**Daphnia magna APZ42_017446 Aminoglycoside phosphotransferase domain-containing protein 1**

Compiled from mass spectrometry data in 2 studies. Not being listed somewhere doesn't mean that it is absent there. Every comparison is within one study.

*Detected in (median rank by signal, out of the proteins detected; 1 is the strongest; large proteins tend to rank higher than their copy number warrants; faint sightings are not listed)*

* gut	rank 810 of 5000 (1 study)
* whole organism	rank 1000 of 2300 (1 study)
* whole body	rank 1700 of 4400 (1 study)